PF3D7_1366400 (Rhoptry protein RHOP148), Plasmodium falciparum [A0A5K1K9G4]

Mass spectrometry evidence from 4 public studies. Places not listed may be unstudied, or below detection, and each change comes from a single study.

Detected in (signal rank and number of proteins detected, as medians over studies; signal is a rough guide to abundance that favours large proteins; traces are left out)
stage V gametocytes  #1200 of 2300 (1 study)
cultured cells  #1900 of 3800 (2 studies, 1600 to 2200)
asexual blood stage (Plasmodium falciparum with Homo sapiens)  #2800 of 5900 (1 study)
gametocytes  #2900 of 4700 (1 study)

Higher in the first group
Plasmodium falciparum IGP2 gametocytes in cultured human red blood cells; DPL deletion vs wild type, day 6: 1.5x (n=4)
Plasmodium falciparum IGP2 gametocytes in cultured human red blood cells; DPL deletion vs wild type, day 9: 2x (n=4)

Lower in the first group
Plasmodium falciparum parasites in cultured human red blood cells, whole cell lysate; GID1 knockout vs wild type: 2x (n=5)
Plasmodium falciparum parasites in cultured human red blood cells, whole cell lysate; GID2 knockout vs wild type: 1.9x (n=5)